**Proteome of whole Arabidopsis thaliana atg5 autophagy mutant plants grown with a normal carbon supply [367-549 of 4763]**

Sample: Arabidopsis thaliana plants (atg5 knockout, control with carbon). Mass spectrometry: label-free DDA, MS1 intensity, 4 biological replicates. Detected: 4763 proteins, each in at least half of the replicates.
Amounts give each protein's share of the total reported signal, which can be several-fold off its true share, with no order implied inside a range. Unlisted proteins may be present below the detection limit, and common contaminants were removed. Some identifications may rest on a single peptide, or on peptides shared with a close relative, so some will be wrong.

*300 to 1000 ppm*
{"Gene": "ACLA-3", "Protein id": "O80526", "Description": "ATP-citrate synthase alpha chain protein 3"}
{"Gene": "ACR11", "Protein id": "Q9FZ47", "Description": "ACT domain-containing protein ACR11"}
{"Gene": "AGT1", "Protein id": "Q56YA5", "Description": "Serine--glyoxylate aminotransferase"}
{"Gene": "AHA2", "Protein id": "P19456", "Description": "ATPase 2, plasma membrane-type"}
{"Gene": "AHB1", "Protein id": "O24520", "Description": "Anaerobic nitrite reductase AHB1"}
{"Gene": "AKR2A", "Protein id": "Q9SAR5", "Description": "Ankyrin repeat domain-containing protein 2A"}
{"Gene": "ALDH10A8", "Protein id": "Q9S795", "Description": "Aminoaldehyde dehydrogenase ALDH10A8, chloroplastic"}
{"Gene": "ALDH2B4", "Protein id": "Q9SU63", "Description": "Aldehyde dehydrogenase family 2 member B4, mitochondrial"}
{"Gene": "ALDH2C4", "Protein id": "Q56YU0", "Description": "Aldehyde dehydrogenase family 2 member C4"}
{"Gene": "APS1", "Protein id": "P55228", "Description": "Glucose-1-phosphate adenylyltransferase small subunit, chloroplastic"}
{"Gene": "APS4", "Protein id": "Q9S7D8", "Description": "ATP sulfurylase 4, chloroplastic"}
{"Gene": "APT1", "Protein id": "P31166", "Description": "Adenine phosphoribosyltransferase 1, chloroplastic"}
{"Gene": "At1g09640", "Protein id": "O04487", "Description": "Probable elongation factor 1-gamma 1"}
{"Gene": "At1g14810", "Protein id": "AT1G14810", "Description": "Semialdehyde dehydrogenase family protein"}
{"Gene": "At1g18270", "Protein id": "AT1G18270", "Description": "Ketose-bisphosphate aldolase class-II family protein"}
{"Gene": "At1g20970", "Protein id": "AT1G20970", "Description": "Calponin-like domain protein"}
{"Gene": "At1g29470", "Protein id": "Q6NPR7", "Description": "Probable methyltransferase PMT24"}
{"Gene": "At1g60710", "Protein id": "Q93ZN2", "Description": "Probable aldo-keto reductase 4"}
{"Gene": "At1g66430", "Protein id": "Q9C524", "Description": "Probable fructokinase-6, chloroplastic"}
{"Gene": "At1g74260", "Protein id": "Q9M8D3", "Description": "Probable phosphoribosylformylglycinamidine synthase, chloroplastic/mitochondrial"}
{"Gene": "At2g21250", "Protein id": "AT2G21250", "Description": "NAD(P)-linked oxidoreductase superfamily protein"}
{"Gene": "AT2G30200.1", "Protein id": "AT2G30200.1", "Description": "EMBRYO DEFECTIVE 3147, malonyl CoA-ACP malonyltransferase"}
{"Gene": "At2g32240", "Protein id": "AT2G32240", "Description": "PAMP-INDUCED COILED COIL"}
{"Gene": "At2g45300", "Protein id": "P05466", "Description": "3-phosphoshikimate 1-carboxyvinyltransferase, chloroplastic"}
{"Gene": "At3g13930", "Protein id": "Q8RWN9", "Description": "Dihydrolipoyllysine-residue acetyltransferase component 2 of pyruvate dehydrogenase complex, mitochondrial"}
{"Gene": "At3g55410", "Protein id": "AT3G55410", "Description": "2-oxoglutarate dehydrogenase, E1 subunit-like protein"}
{"Gene": "At3g62530", "Protein id": "AT3G62530", "Description": "Uncharacterized protein At3g62530"}
{"Gene": "At4g10480", "Protein id": "Q9SZY1", "Description": "Nascent polypeptide-associated complex subunit alpha-like protein 4"}
{"Gene": "At4g13780", "Protein id": "Q9SVN5", "Description": "Methionine--tRNA ligase, cytoplasmic"}
{"Gene": "At4g15390", "Protein id": "AT4G15390", "Description": "HSR201 like protein"}
{"Gene": "At4g16260", "Protein id": "Q8VZJ2", "Description": "Probable glucan endo-1,3-beta-glucosidase At4g16260"}
{"Gene": "At4g22670", "Protein id": "Q93YR3", "Description": "FAM10 family protein At4g22670"}
{"Gene": "At4g24830", "Protein id": "Q9SZX3", "Description": "Argininosuccinate synthase, chloroplastic"}
{"Gene": "At4g31480", "Protein id": "Q9SV21", "Description": "Coatomer subunit beta-1"}
{"Gene": "AT4G36420.1", "Protein id": "AT4G36420.1", "Description": ""}
{"Gene": "At5g02240", "Protein id": "Q94EG6", "Description": "Uncharacterized protein At5g02240"}
{"Gene": "At5g06110", "Protein id": "AT5G06110", "Description": "ZUOTIN-RELATED FACTOR 1b, gonidialess A/Zuotin related factor A2, gonidialess A/Zuotin related factor A1"}
{"Gene": "At5g06290", "Protein id": "Q9C5R8", "Description": "2-Cys peroxiredoxin BAS1-like, chloroplastic"}
{"Gene": "At5g27470", "Protein id": "Q39230", "Description": "Serine--tRNA ligase, cytoplasmic"}
{"Gene": "AT5G36700.1", "Protein id": "AT5G36700.1", "Description": "2-phosphoglycolate phosphatase 1"}
{"Gene": "At5g43830", "Protein id": "AT5G43830", "Description": "DUF3700 domain-containing protein"}
{"Gene": "At5g55070", "Protein id": "Q9FLQ4", "Description": "Dihydrolipoyllysine-residue succinyltransferase component of 2-oxoglutarate dehydrogenase complex 1, mitochondrial"}
{"Gene": "At5g58330", "Protein id": "Q8H1E2", "Description": "Malate dehydrogenase [NADP], chloroplastic"}
{"Gene": "BCAT3", "Protein id": "Q9M401", "Description": "Branched-chain-amino-acid aminotransferase 3, chloroplastic"}
{"Gene": "BTR1", "Protein id": "Q9LZ82", "Description": "Protein BTR1"}
{"Gene": "CAD9", "Protein id": "P42734", "Description": "Probable cinnamyl alcohol dehydrogenase 9"}
{"Gene": "CBSX3", "Protein id": "Q9LEV3", "Description": "CBS domain-containing protein CBSX3, mitochondrial"}
{"Gene": "CCOAOMT1", "Protein id": "O49499", "Description": "Caffeoyl-CoA O-methyltransferase 1"}
{"Gene": "CCT1", "Protein id": "P28769", "Description": "T-complex protein 1 subunit alpha"}
{"Gene": "CCT5", "Protein id": "O04450", "Description": "T-complex protein 1 subunit epsilon"}
{"Gene": "CHLP", "Protein id": "Q9CA67", "Description": "Geranylgeranyl diphosphate reductase, chloroplastic"}
{"Gene": "CINV1", "Protein id": "Q9LQF2", "Description": "Alkaline/neutral invertase CINV1"}
{"Gene": "CLPP4", "Protein id": "Q94B60", "Description": "ATP-dependent Clp protease proteolytic subunit 4, chloroplastic"}
{"Gene": "CLPP5", "Protein id": "Q9S834", "Description": "ATP-dependent Clp protease proteolytic subunit 5, chloroplastic"}
{"Gene": "CML13", "Protein id": "Q94AZ4", "Description": "Probable calcium-binding protein CML13"}
{"Gene": "CORI3", "Protein id": "Q9SUR6", "Description": "Cystine lyase CORI3"}
{"Gene": "CP29B", "Protein id": "Q9ZUU4", "Description": "RNA-binding protein CP29B, chloroplastic"}
{"Gene": "CP33", "Protein id": "Q39061", "Description": "RNA-binding protein CP33, chloroplastic"}
{"Gene": "CPN10", "Protein id": "P34893", "Description": "10 kDa chaperonin, mitochondrial"}
{"Gene": "CPN10-2", "Protein id": "O80504", "Description": "10 kDa chaperonin 2, chloroplastic"}
{"Gene": "CSP41B", "Protein id": "Q9SA52", "Description": "Chloroplast stem-loop binding protein of 41 kDa b, chloroplastic"}
{"Gene": "CYP19-3", "Protein id": "Q38867", "Description": "Peptidyl-prolyl cis-trans isomerase CYP19-3"}
{"Gene": "CYP73A5", "Protein id": "P92994", "Description": "Trans-cinnamate 4-monooxygenase"}
{"Gene": "CYS6", "Protein id": "Q8H0X6", "Description": "Cysteine proteinase inhibitor 6"}
{"Gene": "DHAR3", "Protein id": "Q8LE52", "Description": "Glutathione S-transferase DHAR3, chloroplastic"}
{"Gene": "DRT112", "Protein id": "P42699", "Description": "Plastocyanin major isoform, chloroplastic"}
{"Gene": "E1 ALPHA", "Protein id": "P52901", "Description": "Pyruvate dehydrogenase E1 component subunit alpha-1, mitochondrial"}
{"Gene": "EIF4A1", "Protein id": "P41376", "Description": "Eukaryotic initiation factor 4A-1"}
{"Gene": "EMB1027", "Protein id": "O23247", "Description": "Arginine--tRNA ligase, chloroplastic/mitochondrial"}
{"Gene": "FKBP62", "Protein id": "Q38931", "Description": "Peptidyl-prolyl cis-trans isomerase FKBP62"}
{"Gene": "FQR1", "Protein id": "Q9LSQ5", "Description": "NAD(P)H dehydrogenase (quinone) FQR1"}
{"Gene": "FUM1", "Protein id": "P93033", "Description": "Fumarate hydratase 1, mitochondrial"}
{"Gene": "GAD1", "Protein id": "Q42521", "Description": "Glutamate decarboxylase 1"}
{"Gene": "GAPA2", "Protein id": "Q9LPW0", "Description": "Glyceraldehyde-3-phosphate dehydrogenase GAPA2, chloroplastic"}
{"Gene": "GEP", "Protein id": "Q8VZF3", "Description": "Probable glutamyl endopeptidase, chloroplastic"}
{"Gene": "GGP1", "Protein id": "Q9M0A7", "Description": "Gamma-glutamyl peptidase 1"}
{"Gene": "GLDP2", "Protein id": "O80988", "Description": "Glycine dehydrogenase (decarboxylating) 2, mitochondrial"}
{"Gene": "GLPK", "Protein id": "Q9M8L4", "Description": "Glycerol kinase"}
{"Gene": "GLYR1", "Protein id": "Q9LSV0", "Description": "Glyoxylate/succinic semialdehyde reductase 1"}
{"Gene": "GPX2", "Protein id": "O04922", "Description": "Probable glutathione peroxidase 2"}
{"Gene": "GRF2", "Protein id": "Q01525", "Description": "14-3-3-like protein GF14 omega"}
{"Gene": "GRF9", "Protein id": "Q96299", "Description": "14-3-3-like protein GF14 mu"}
{"Gene": "GRXC2", "Protein id": "Q9FNE2", "Description": "Glutaredoxin-C2"}
{"Gene": "GSH2", "Protein id": "P46416", "Description": "Glutathione synthetase, chloroplastic"}
{"Gene": "HEMB1", "Protein id": "Q9SFH9", "Description": "Delta-aminolevulinic acid dehydratase 1, chloroplastic"}
{"Gene": "HEME2", "Protein id": "O22886", "Description": "Uroporphyrinogen decarboxylase 2, chloroplastic"}
{"Gene": "HISN4", "Protein id": "Q9SZ30", "Description": "Imidazole glycerol phosphate synthase hisHF, chloroplastic"}
{"Gene": "HS1", "Protein id": "Q9LUV2", "Description": "Stress-response A/B barrel domain-containing protein HS1"}
{"Gene": "HSP70-7", "Protein id": "Q9LTX9", "Description": "Heat shock 70 kDa protein 7, chloroplastic"}
{"Gene": "IDH1", "Protein id": "Q8LFC0", "Description": "Isocitrate dehydrogenase [NAD] regulatory subunit 1, mitochondrial"}
{"Gene": "IPP2", "Protein id": "Q42553", "Description": "Isopentenyl-diphosphate Delta-isomerase II, chloroplastic"}
{"Gene": "ISPG", "Protein id": "F4K0E8", "Description": "4-hydroxy-3-methylbut-2-en-1-yl diphosphate synthase (ferredoxin), chloroplastic"}
{"Gene": "JAL22", "Protein id": "O80950", "Description": "Jacalin-related lectin 22"}
{"Gene": "JAL34", "Protein id": "O04310", "Description": "Jacalin-related lectin 34"}
{"Gene": "KAS1", "Protein id": "P52410", "Description": "3-oxoacyl-[acyl-carrier-protein] synthase I, chloroplastic"}
{"Gene": "MP3", "Protein id": "Q9SK39", "Description": "Probable steroid-binding protein 3"}
{"Gene": "MPPalpha1", "Protein id": "Q9ZU25", "Description": "Probable mitochondrial-processing peptidase subunit alpha-1, mitochondrial"}
{"Gene": "MPPbeta", "Protein id": "Q42290", "Description": "Probable mitochondrial-processing peptidase subunit beta, mitochondrial"}
{"Gene": "MTHFR2", "Protein id": "O80585", "Description": "Methylenetetrahydrofolate reductase (NADH) 2"}
{"Gene": "NAD-ME2", "Protein id": "Q8L7K9", "Description": "NAD-dependent malic enzyme 2, mitochondrial"}
{"Gene": "NAP1;1", "Protein id": "Q9SZI2", "Description": "Nucleosome assembly protein 1;1"}
{"Gene": "NDPK2", "Protein id": "O64903", "Description": "Nucleoside diphosphate kinase II, chloroplastic"}
{"Gene": "NIA2", "Protein id": "P11035", "Description": "Nitrate reductase [NADH] 2"}
{"Gene": "NMT1", "Protein id": "Q9FR44", "Description": "Phosphoethanolamine N-methyltransferase 1"}
{"Gene": "NRS/ER", "Protein id": "Q9LQ04", "Description": "Bifunctional dTDP-4-dehydrorhamnose 3,5-epimerase/dTDP-4-dehydrorhamnose reductase"}
{"Gene": "NTF2B", "Protein id": "Q9C7F5", "Description": "Nuclear transport factor 2B"}
{"Gene": "PAA1", "Protein id": "O81146", "Description": "Proteasome subunit alpha type-6-A"}
{"Gene": "PAB1", "Protein id": "O23708", "Description": "Proteasome subunit alpha type-2-A"}
{"Gene": "PAB4", "Protein id": "O22173", "Description": "Polyadenylate-binding protein 4"}
{"Gene": "PAD2", "Protein id": "O24616", "Description": "Proteasome subunit alpha type-7-B"}
{"Gene": "PAE2", "Protein id": "Q42134", "Description": "Proteasome subunit alpha type-5-B"}
{"Gene": "PBA1", "Protein id": "Q8LD27", "Description": "Proteasome subunit beta type-6"}
{"Gene": "PBD2", "Protein id": "O24633", "Description": "Proteasome subunit beta type-2-B"}
{"Gene": "PBF1", "Protein id": "P42742", "Description": "Proteasome subunit beta type-1"}
{"Gene": "PCAP1", "Protein id": "Q96262", "Description": "Plasma membrane-associated cation-binding protein 1"}
{"Gene": "PCK1", "Protein id": "Q9T074", "Description": "Phosphoenolpyruvate carboxykinase (ATP) 1"}
{"Gene": "PDH-E1 ALPHA", "Protein id": "O24457", "Description": "Pyruvate dehydrogenase E1 component subunit alpha-3, chloroplastic"}
{"Gene": "PDIL1-2", "Protein id": "Q9SRG3", "Description": "Protein disulfide isomerase-like 1-2"}
{"Gene": "PDIL1-4", "Protein id": "Q9FF55", "Description": "Protein disulfide isomerase-like 1-4"}
{"Gene": "PDX13", "Protein id": "Q8L940", "Description": "Pyridoxal 5'-phosphate synthase subunit PDX1.3"}
{"Gene": "PER32", "Protein id": "Q9LHB9", "Description": "Peroxidase 32"}
{"Gene": "PER34", "Protein id": "Q9SMU8", "Description": "Peroxidase 34"}
{"Gene": "PGI1", "Protein id": "Q8H103", "Description": "Glucose-6-phosphate isomerase 1, chloroplastic"}
{"Gene": "PGIC", "Protein id": "P34795", "Description": "Glucose-6-phosphate isomerase, cytosolic"}
{"Gene": "PGMP", "Protein id": "Q9SCY0", "Description": "Phosphoglucomutase, chloroplastic"}
{"Gene": "PHS1", "Protein id": "Q9LIB2", "Description": "Alpha-glucan phosphorylase 1"}
{"Gene": "PMDH2", "Protein id": "Q9ZP05", "Description": "Malate dehydrogenase 2, peroxisomal"}
{"Gene": "PMM", "Protein id": "O80840", "Description": "Phosphomannomutase"}
{"Gene": "POP2", "Protein id": "Q94CE5", "Description": "Gamma-aminobutyrate transaminase POP2, mitochondrial"}
{"Gene": "PPA1", "Protein id": "Q93V56", "Description": "Soluble inorganic pyrophosphatase 1"}
{"Gene": "PRXIIF", "Protein id": "Q9M7T0", "Description": "Peroxiredoxin-2F, mitochondrial"}
{"Gene": "PSRP2", "Protein id": "Q8VYM4", "Description": "Small ribosomal subunit protein cS22"}
{"Gene": "PURA", "Protein id": "Q96529", "Description": "Adenylosuccinate synthetase, chloroplastic"}
{"Gene": "PXM16", "Protein id": "O22941", "Description": "Insulin-degrading enzyme-like 1, peroxisomal"}
{"Gene": "PYRE-F", "Protein id": "Q42586", "Description": "Uridine 5'-monophosphate synthase"}
{"Gene": "RABD2B", "Protein id": "Q9FPJ4", "Description": "Ras-related protein RABD2b"}
{"Gene": "RACK1B", "Protein id": "Q9C4Z6", "Description": "Small ribosomal subunit protein RACK1y"}
{"Gene": "RANBP1A", "Protein id": "Q9LMK7", "Description": "Ran-binding protein 1 homolog a"}
{"Gene": "RFNR1", "Protein id": "Q9M0V6", "Description": "Ferredoxin--NADP reductase, root isozyme 1, chloroplastic"}
{"Gene": "RPL10A", "Protein id": "Q93VT9", "Description": "Large ribosomal subunit protein uL16z"}
{"Gene": "rpl14", "Protein id": "P56792", "Description": "Large ribosomal subunit protein uL14c"}
{"Gene": "RPL15", "Protein id": "P25873", "Description": "Large ribosomal subunit protein uL15c"}
{"Gene": "RPL35A", "Protein id": "Q9SF53", "Description": "Large ribosomal subunit protein uL29z"}
{"Gene": "RPL36A", "Protein id": "O80929", "Description": "Large ribosomal subunit protein eL36z"}
{"Gene": "RPL38A", "Protein id": "O22860", "Description": "Large ribosomal subunit protein eL38z/eL38y"}
{"Gene": "RPL7AB", "Protein id": "Q9LZH9", "Description": "Large ribosomal subunit protein eL8y"}
{"Gene": "RPN6", "Protein id": "Q9LP45", "Description": "26S proteasome non-ATPase regulatory subunit 11 homolog"}
{"Gene": "RPN7", "Protein id": "Q93Y35", "Description": "26S proteasome non-ATPase regulatory subunit 6 homolog"}
{"Gene": "RPP1A", "Protein id": "Q8LCW9", "Description": "Large ribosomal subunit protein P1w"}
{"Gene": "RPS17", "Protein id": "P16180", "Description": "Small ribosomal subunit protein uS17c"}
{"Gene": "RPS20A", "Protein id": "P49200", "Description": "Small ribosomal subunit protein uS10z/uS10x"}
{"Gene": "RPS28A", "Protein id": "Q9SR73", "Description": "Small ribosomal subunit protein eS28z/eS28y"}
{"Gene": "RPS30A", "Protein id": "P49689", "Description": "Small ribosomal subunit protein eS30z/eS30y/eS30x"}
{"Gene": "RPS3A", "Protein id": "Q9SIP7", "Description": "Small ribosomal subunit protein uS3z"}
{"Gene": "RPS3AB", "Protein id": "Q42262", "Description": "Small ribosomal subunit protein eS1y"}
{"Gene": "rps7-A", "Protein id": "P61841", "Description": "Small ribosomal subunit protein uS7cz/uS7cy"}
{"Gene": "RPS7A", "Protein id": "Q9C514", "Description": "Small ribosomal subunit protein eS7z"}
{"Gene": "rps8", "Protein id": "P56801", "Description": "Small ribosomal subunit protein uS8c"}
{"Gene": "RPT1A", "Protein id": "Q9SSB5", "Description": "26S proteasome regulatory subunit 7 homolog A"}
{"Gene": "RPT2A", "Protein id": "Q9SZD4", "Description": "26S proteasome regulatory subunit 4 homolog A"}
{"Gene": "RPT3", "Protein id": "Q9SEI4", "Description": "26S proteasome regulatory subunit 6B homolog"}
{"Gene": "RPT4A", "Protein id": "Q9SEI3", "Description": "26S proteasome regulatory subunit 10B homolog A"}
{"Gene": "RPT5A", "Protein id": "Q9SEI2", "Description": "26S proteasome regulatory subunit 6A homolog A"}
{"Gene": "SBP1", "Protein id": "O23264", "Description": "Selenium-binding protein 1"}
{"Gene": "SBP2", "Protein id": "Q93WN0", "Description": "Selenium-binding protein 2"}
{"Gene": "SDH", "Protein id": "Q9FJ95", "Description": "Sorbitol dehydrogenase"}
{"Gene": "SFGH", "Protein id": "Q8LAS8", "Description": "S-formylglutathione hydrolase"}
{"Gene": "SHM3", "Protein id": "Q94JQ3", "Description": "Serine hydroxymethyltransferase 3, chloroplastic"}
{"Gene": "SOT16", "Protein id": "Q9C9D0", "Description": "Cytosolic sulfotransferase 16"}
{"Gene": "SOT18", "Protein id": "Q9C9C9", "Description": "Cytosolic sulfotransferase 18"}
{"Gene": "SPDSYN1", "Protein id": "Q9ZUB3", "Description": "Spermidine synthase 1"}
{"Gene": "SUR1", "Protein id": "Q9SIV0", "Description": "S-alkyl-thiohydroximate lyase SUR1"}
{"Gene": "SYNC1", "Protein id": "Q9SW96", "Description": "Asparagine--tRNA ligase, cytoplasmic 1"}
{"Gene": "TGG2", "Protein id": "Q9C5C2", "Description": "Myrosinase 2"}
{"Gene": "TIF3E1", "Protein id": "Q9C5Z3", "Description": "Eukaryotic translation initiation factor 3 subunit E"}
{"Gene": "TRXM2", "Protein id": "Q9SEU8", "Description": "Thioredoxin M2, chloroplastic"}
{"Gene": "TSB1", "Protein id": "P14671", "Description": "Tryptophan synthase beta chain 1, chloroplastic"}
{"Gene": "TUBB7", "Protein id": "P29515", "Description": "Tubulin beta-7 chain"}
{"Gene": "TUBB8", "Protein id": "P29516", "Description": "Tubulin beta-8 chain"}
{"Gene": "VDAC3", "Protein id": "Q9SMX3", "Description": "Mitochondrial outer membrane protein porin 3"}
{"Gene": "VHA-E1", "Protein id": "Q39258", "Description": "V-type proton ATPase subunit E1"}
{"Gene": "VHA-G1", "Protein id": "O82628", "Description": "V-type proton ATPase subunit G1"}
{"Gene": "XYLA", "Protein id": "Q9FKK7", "Description": "Xylose isomerase"}